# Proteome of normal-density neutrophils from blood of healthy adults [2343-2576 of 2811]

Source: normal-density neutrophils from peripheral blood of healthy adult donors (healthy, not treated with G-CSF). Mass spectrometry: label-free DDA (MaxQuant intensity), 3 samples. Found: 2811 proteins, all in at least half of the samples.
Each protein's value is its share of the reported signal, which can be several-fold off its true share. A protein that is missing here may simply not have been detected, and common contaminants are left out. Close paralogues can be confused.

rank,gene,name,share (ppm),detected in
2343,GORASP2,Golgi reassembly-stacking protein 2,7.2,3/3
2344,GID8,Glucose-induced degradation protein 8 homolog,7.2,3/3
2345,PRKD2,Serine/threonine-protein kinase D2,7.2,2/3
2346,RIGI,Antiviral innate immune response receptor RIG-I,7.2,2/3
2347,AAK1,AP2-associated protein kinase 1,7.2,3/3
2348,CSNK1G2/CSNK1G3,Casein kinase I isoform gamma-2,7.2,2/3
2349,RPS6KA2,Ribosomal protein S6 kinase alpha-2,7.2,2/3
2350,NDE1/NDEL1,Nuclear distribution protein nudE homolog 1,7.2,3/3
2351,SNRPB2,U2 small nuclear ribonucleoprotein B'',7.2,2/3
2352,PSMB6,Proteasome subunit beta type-6,7.2,3/3
2353,TPRKB,EKC/KEOPS complex subunit TPRKB,7.1,2/3
2354,SEPHS2,"Selenide, water dikinase 2",7.1,3/3
2355,TBC1D10B,TBC1 domain family member 10B,7.1,3/3
2356,PPME1,Protein phosphatase methylesterase 1,7.1,3/3
2357,IFIT3,Interferon-induced protein with tetratricopeptide repeats 3,7.1,3/3
2358,RHOF,Rho-related GTP-binding protein RhoF,7,2/3
2359,KIF2A,Kinesin-like protein KIF2A,7,3/3
2360,COMMD8,COMM domain-containing protein 8,7,2/3
2361,NRAS,GTPase NRas,7,2/3
2362,BECN1,Beclin-1,7,3/3
2363,OSBPL1A,Oxysterol-binding protein-related protein 1,6.9,3/3
2364,PLS1,Plastin-1,6.9,2/3
2365,MAT2B,Methionine adenosyltransferase 2 subunit beta,6.9,2/3
2366,ACACA,Acetyl-CoA carboxylase 1,6.9,2/3
2367,SEC24D,Protein transport protein Sec24D,6.8,3/3
2368,ACYP1,Acylphosphatase-1,6.8,3/3
2369,MTHFS,5-formyltetrahydrofolate cyclo-ligase,6.8,2/3
2370,CSTF1,Cleavage stimulation factor subunit 1,6.8,2/3
2371,ABHD5,1-acylglycerol-3-phosphate O-acyltransferase ABHD5,6.8,2/3
2372,PPIH,Peptidyl-prolyl cis-trans isomerase H,6.7,2/3
2373,TM6SF1,Transmembrane 6 superfamily member 1,6.7,3/3
2374,U2SURP,U2 snRNP-associated SURP motif-containing protein,6.7,3/3
2375,SF3B5,Splicing factor 3B subunit 5,6.7,3/3
2376,B4GALT1,"Beta-1,4-galactosyltransferase 1",6.7,3/3
2377,PGM2L1,"Glucose 1,6-bisphosphate synthase",6.7,3/3
2378,VPS37C,Vacuolar protein sorting-associated protein 37C,6.7,3/3
2379,FNTB,Protein farnesyltransferase subunit beta,6.6,3/3
2380,PCM1,Pericentriolar material 1 protein,6.6,2/3
2381,SIGLEC14,Sialic acid-binding Ig-like lectin 14,6.6,3/3
2382,PHF1,PHD finger protein 1,6.6,3/3
2383,PMM2,Phosphomannomutase 2,6.6,2/3
2384,SELENOO,"Protein adenylyltransferase SelO, mitochondrial",6.6,2/3
2385,SSH3,Protein phosphatase Slingshot homolog 3,6.6,2/3
2386,GSKIP,GSK3B-interacting protein,6.6,2/3
2387,ABCA2,ATP-binding cassette sub-family A member 2,6.6,2/3
2388,CEP250,Centrosome-associated protein CEP250,6.5,3/3
2389,CDK9,Cyclin-dependent kinase 9,6.5,2/3
2390,BAZ1B,Tyrosine-protein kinase BAZ1B,6.5,2/3
2391,ABCA13,ATP-binding cassette sub-family A member 13,6.5,3/3
2392,C11orf68,UPF0696 protein C11orf68,6.5,2/3
2393,HDHD5,Haloacid dehalogenase-like hydrolase domain-containing 5,6.5,2/3
2394,SKIC8,Superkiller complex protein 8,6.5,2/3
2395,CEBPE,CCAAT/enhancer-binding protein epsilon,6.4,2/3
2396,ABHD17B,Alpha/beta hydrolase domain-containing protein 17B,6.4,3/3
2397,CLTB,Clathrin light chain B,6.4,2/3
2398,TMX3,Protein disulfide-isomerase TMX3,6.4,2/3
2399,PSMB5,Proteasome subunit beta type-5,6.4,2/3
2400,NDUFA2,NADH dehydrogenase [ubiquinone] 1 alpha subcomplex subunit 2,6.4,2/3
2401,ARPC1A,Actin-related protein 2/3 complex subunit 1A,6.4,2/3
2402,TIGAR,"Fructose-2,6-bisphosphatase TIGAR",6.4,2/3
2403,IVNS1ABP,Influenza virus NS1A-binding protein,6.3,3/3
2404,COX5B,"Cytochrome c oxidase subunit 5B, mitochondrial",6.3,2/3
2405,TNPO2,Transportin-2,6.3,3/3
2406,CRNKL1,Crooked neck-like protein 1,6.3,3/3
2407,UFM1,Ubiquitin-fold modifier 1,6.3,3/3
2408,GBP5,Guanylate-binding protein 5,6.2,3/3
2409,ZNFX1,NFX1-type zinc finger-containing protein 1,6.2,3/3
2410,RBCK1,RanBP-type and C3HC4-type zinc finger-containing protein 1,6.2,2/3
2411,ADRM1,Proteasomal ubiquitin receptor ADRM1,6.2,2/3
2412,NUDT1,Oxidized purine nucleoside triphosphate hydrolase,6.2,3/3
2413,SAP30BP,SAP30-binding protein,6.2,2/3
2414,MPG,DNA-3-methyladenine glycosylase,6.2,3/3
2415,TTC38,Tetratricopeptide repeat protein 38,6.1,3/3
2416,BDH1,"D-beta-hydroxybutyrate dehydrogenase, mitochondrial",6.1,2/3
2417,NHP2,H/ACA ribonucleoprotein complex subunit 2,6.1,3/3
2418,UBE4A,Ubiquitin conjugation factor E4 A,6,3/3
2419,NDUFS8,"NADH dehydrogenase [ubiquinone] iron-sulfur protein 8, mitochondrial",6,2/3
2420,OSBPL9,Oxysterol-binding protein-related protein 9,6,2/3
2421,PIGK,GPI-anchor transamidase,6,3/3
2422,RBM4/RBM4B,RNA-binding protein 4,6,3/3
2423,CPOX,"Oxygen-dependent coproporphyrinogen-III oxidase, mitochondrial",6,2/3
2424,CARD6,Caspase recruitment domain-containing protein 6,6,3/3
2425,MAGT1,Dolichyl-diphosphooligosaccharide--protein glycosyltransferase subunit MAGT1,6,2/3
2426,MFN2,Mitofusin-2,6,3/3
2427,DYNLT1,Dynein light chain Tctex-type 1,5.9,2/3
2428,FIS1,Mitochondrial fission 1 protein,5.9,2/3
2429,UBAP2L,Ubiquitin-associated protein 2-like,5.9,3/3
2430,GRAMD1A,Protein Aster-A,5.9,2/3
2431,AHCTF1,Protein ELYS,5.9,3/3
2432,IDI1,Isopentenyl-diphosphate Delta-isomerase 1,5.8,2/3
2433,GSTM3,Glutathione S-transferase Mu 3,5.8,3/3
2434,EIF2A,Eukaryotic translation initiation factor 2A,5.8,2/3
2435,RNF20,E3 ubiquitin-protein ligase BRE1A,5.8,2/3
2436,RASA2,Ras GTPase-activating protein 2,5.8,2/3
2437,NUDT4,Diphosphoinositol polyphosphate phosphohydrolase 2,5.8,2/3
2438,WDR44,WD repeat-containing protein 44,5.8,3/3
2439,MORC3,MORC family CW-type zinc finger protein 3,5.8,2/3
2440,CYTH4,Cytohesin-4,5.7,2/3
2441,CCDC93,Coiled-coil domain-containing protein 93,5.7,2/3
2442,NELFB,Negative elongation factor B,5.7,3/3
2443,LANCL2,LanC-like protein 2,5.7,3/3
2444,SNAP29,Synaptosomal-associated protein 29,5.7,2/3
2445,GNPAT,Dihydroxyacetone phosphate acyltransferase,5.7,3/3
2446,ACOT9,"Acyl-coenzyme A thioesterase 9, mitochondrial",5.7,3/3
2447,TIMM8A,Mitochondrial import inner membrane translocase subunit Tim8 A,5.7,3/3
2448,ARHGAP18,Rho GTPase-activating protein 18,5.7,3/3
2449,TM9SF4,Transmembrane 9 superfamily member 4,5.6,3/3
2450,ITGB1,Integrin beta-1,5.6,3/3
2451,CRYL1,Lambda-crystallin homolog,5.6,2/3
2452,CHUK,Inhibitor of nuclear factor kappa-B kinase subunit alpha,5.6,3/3
2453,NDUFS3,"NADH dehydrogenase [ubiquinone] iron-sulfur protein 3, mitochondrial",5.6,2/3
2454,MAP2K4,Dual specificity mitogen-activated protein kinase kinase 4,5.6,3/3
2455,MARK3,MAP/microtubule affinity-regulating kinase 3,5.6,3/3
2456,MAP4,Microtubule-associated protein 4,5.6,3/3
2457,SNRPC,U1 small nuclear ribonucleoprotein C,5.6,3/3
2458,GHDC,GH3 domain-containing protein,5.6,2/3
2459,AFG3L2,Mitochondrial inner membrane m-AAA protease component AFG3L2,5.6,3/3
2460,SYMPK,Symplekin,5.5,3/3
2461,TUBB6,Tubulin beta-6 chain,5.5,2/3
2462,CSTF2/CSTF2T,Cleavage stimulation factor subunit 2,5.5,3/3
2463,SELENOH,Selenoprotein H,5.5,3/3
2464,MPP1,55 kDa erythrocyte membrane protein,5.5,2/3
2465,NDUFA8,NADH dehydrogenase [ubiquinone] 1 alpha subcomplex subunit 8,5.5,3/3
2466,PILRA,Paired immunoglobulin-like type 2 receptor alpha,5.4,2/3
2467,KTN1,Kinectin,5.4,2/3
2468,CDC73,Parafibromin,5.4,2/3
2469,TAOK1,Serine/threonine-protein kinase TAO1,5.4,3/3
2470,RBBP9,Serine hydrolase RBBP9,5.4,2/3
2471,RNF123,E3 ubiquitin-protein ligase RNF123,5.4,2/3
2472,RPL23,Large ribosomal subunit protein uL14,5.4,2/3
2473,VPS37A,Vacuolar protein sorting-associated protein 37A,5.4,2/3
2474,ABCB10,"ATP-binding cassette sub-family B member 10, mitochondrial",5.3,3/3
2475,COMP,Cartilage oligomeric matrix protein,5.3,3/3
2476,FAF2,FAS-associated factor 2,5.3,2/3
2477,CPSF2,Cleavage and polyadenylation specificity factor subunit 2,5.2,3/3
2478,PAAF1,Proteasomal ATPase-associated factor 1,5.2,2/3
2479,TIMM50,Mitochondrial import inner membrane translocase subunit TIM50,5.2,2/3
2480,HDLBP,Vigilin,5.2,3/3
2481,MAP3K7,Mitogen-activated protein kinase kinase kinase 7,5.2,2/3
2482,PAG1,Phosphoprotein associated with glycosphingolipid-enriched microdomains 1,5.2,2/3
2483,VTI1B,Vesicle transport through interaction with t-SNAREs homolog 1B,5.1,3/3
2484,TRNT1,"CCA tRNA nucleotidyltransferase 1, mitochondrial",5.1,2/3
2485,TBCE,Tubulin-specific chaperone E,5.1,2/3
2486,PDLIM5,PDZ and LIM domain protein 5,5.1,2/3
2487,CAPRIN1,Caprin-1,5.1,3/3
2488,PTPN23,Tyrosine-protein phosphatase non-receptor type 23,5.1,2/3
2489,PPFIA1,Liprin-alpha-1,5.1,3/3
2490,LGALS9,Galectin-9,5.1,3/3
2491,PELP1,"Proline-, glutamic acid- and leucine-rich protein 1",5.1,2/3
2492,ASPSCR1,Tether containing UBX domain for GLUT4,5.1,3/3
2493,CLEC3B,Tetranectin,5,3/3
2494,CCDC91,Coiled-coil domain-containing protein 91,5,2/3
2495,ANO6,Anoctamin-6,5,2/3
2496,EIF4G3,Eukaryotic translation initiation factor 4 gamma 3,5,2/3
2497,TGFBRAP1,Transforming growth factor-beta receptor-associated protein 1,5,3/3
2498,ACOT7,Cytosolic acyl coenzyme A thioester hydrolase,4.9,3/3
2499,USP24,Ubiquitin carboxyl-terminal hydrolase 24,4.9,3/3
2500,NUP153,Nuclear pore complex protein Nup153,4.9,3/3
2501,ECI1,"Enoyl-CoA delta isomerase 1, mitochondrial",4.9,3/3
2502,IVD,"Isovaleryl-CoA dehydrogenase, mitochondrial",4.9,2/3
2503,SLC38A10,Solute carrier family 38 member 10,4.9,2/3
2504,SIN3A,Paired amphipathic helix protein Sin3a,4.9,2/3
2505,OSGEP,tRNA N6-adenosine threonylcarbamoyltransferase,4.8,2/3
2506,TMT1B,Thiol S-methyltransferase TMT1B,4.8,2/3
2507,ARID1A,AT-rich interactive domain-containing protein 1A,4.8,2/3
2508,SBNO1,Protein strawberry notch homolog 1,4.8,2/3
2509,SCARB2,Lysosome membrane protein 2,4.8,2/3
2510,SPTLC2,Serine palmitoyltransferase 2,4.8,2/3
2511,LILRB3,Leukocyte immunoglobulin like receptor B3,4.7,3/3
2512,TRIM38,E3 ubiquitin-protein ligase TRIM38,4.7,2/3
2513,HMGN1,Non-histone chromosomal protein HMG-14,4.7,3/3
2514,DPM1,Dolichol-phosphate mannosyltransferase subunit 1,4.7,2/3
2515,CMTM6,CKLF-like MARVEL transmembrane domain-containing protein 6,4.7,2/3
2516,PDAP1,28 kDa heat- and acid-stable phosphoprotein,4.7,2/3
2517,SORD,Sorbitol dehydrogenase,4.7,2/3
2518,COMMD10,COMM domain-containing protein 10,4.7,2/3
2519,LY75,Lymphocyte antigen 75,4.7,2/3
2520,USP19,Ubiquitin carboxyl-terminal hydrolase 19,4.7,3/3
2521,LACTB2,Endoribonuclease LACTB2,4.6,2/3
2522,PTPN18,Tyrosine-protein phosphatase non-receptor type 18,4.6,3/3
2523,ATP6V1F,V-type proton ATPase subunit F,4.6,2/3
2524,SYNGR1,Synaptogyrin-1,4.6,3/3
2525,PLEKHA2,Pleckstrin homology domain-containing family A member 2,4.6,2/3
2526,BRAP,BRCA1-associated protein,4.6,3/3
2527,TRIM56,E3 ubiquitin-protein ligase TRIM56,4.6,2/3
2528,NFKB2,Nuclear factor NF-kappa-B p100 subunit,4.6,2/3
2529,TBC1D2B,TBC1 domain family member 2B,4.5,3/3
2530,FLI1,Friend leukemia integration 1 transcription factor,4.5,2/3
2531,EXOSC4,Exosome complex component RRP41,4.5,3/3
2532,SQSTM1,Sequestosome-1,4.5,3/3
2533,CTDP1,RNA polymerase II subunit A C-terminal domain phosphatase,4.5,3/3
2534,PARP10,Protein mono-ADP-ribosyltransferase PARP10,4.5,2/3
2535,CRACR2A,EF-hand calcium-binding domain-containing protein 4B,4.5,3/3
2536,CTR9,RNA polymerase-associated protein CTR9 homolog,4.4,2/3
2537,IPO8,Importin-8,4.4,3/3
2538,TERF1,Telomeric repeat-binding factor 1,4.4,3/3
2539,HIBCH,"3-hydroxyisobutyryl-CoA hydrolase, mitochondrial",4.4,2/3
2540,KIF1B,Kinesin-like protein KIF1B,4.4,3/3
2541,STAMBP,STAM-binding protein,4.4,2/3
2542,ANXA2/ANXA2P2,Annexin A2,4.4,3/3
2543,RAD23A,UV excision repair protein RAD23 homolog A,4.4,3/3
2544,ABCD3,ATP-binding cassette sub-family D member 3,4.4,2/3
2545,IDH3B,"Isocitrate dehydrogenase [NAD] subunit beta, mitochondrial",4.4,2/3
2546,PBRM1,Protein polybromo-1,4.3,3/3
2547,MMS19,MMS19 nucleotide excision repair protein homolog,4.3,2/3
2548,THOC6,THO complex subunit 6,4.2,2/3
2549,DNAJB1,DnaJ homolog subfamily B member 1,4.2,2/3
2550,PREB,Guanine nucleotide-exchange factor SEC12,4.2,2/3
2551,ACSS1,"Acetyl-coenzyme A synthetase 2-like, mitochondrial",4.2,2/3
2552,TNFRSF1B,Tumor necrosis factor receptor superfamily member 1B,4.1,3/3
2553,ADAM9,Disintegrin and metalloproteinase domain-containing protein 9,4.1,3/3
2554,PIK3C3,Phosphatidylinositol 3-kinase catalytic subunit type 3,4.1,3/3
2555,ACOX3,Peroxisomal acyl-coenzyme A oxidase 3,4.1,3/3
2556,PPP2R5D,Serine/threonine-protein phosphatase 2A 56 kDa regulatory subunit delta isoform,4.1,2/3
2557,TTR,Transthyretin,4.1,3/3
2558,BCAS2,Pre-mRNA-splicing factor SPF27,4.1,2/3
2559,DLAT,"Dihydrolipoyllysine-residue acetyltransferase component of pyruvate dehydrogenase complex, mitochondrial",4,2/3
2560,DNASE1L1,Deoxyribonuclease-1-like 1,4,2/3
2561,SYNE3,Nesprin-3,4,2/3
2562,CRYZ,Quinone oxidoreductase,4,2/3
2563,RNASEH2C,Ribonuclease H2 subunit C,4,3/3
2564,OSBPL2,Oxysterol-binding protein-related protein 2,4,2/3
2565,AP5B1,AP-5 complex subunit beta-1,4,2/3
2566,SEPTIN11,Septin-11,3.9,2/3
2567,RPL10,Large ribosomal subunit protein uL16,3.9,2/3
2568,SAP18,Histone deacetylase complex subunit SAP18,3.9,2/3
2569,PSIP1,PC4 and SFRS1-interacting protein,3.9,2/3
2570,GON7,EKC/KEOPS complex subunit GON7,3.9,2/3
2571,MON1B,Vacuolar fusion protein MON1 homolog B,3.9,2/3
2572,ARIH1,E3 ubiquitin-protein ligase ARIH1,3.9,3/3
2573,SLC25A6/SLC25A4,ADP/ATP translocase 3,3.9,3/3
2574,STX18,Syntaxin-18,3.9,3/3
2575,TRRAP,Transformation/transcription domain-associated protein,3.9,3/3
2576,NSUN5,28S rRNA (cytosine-C(5))-methyltransferase,3.8,2/3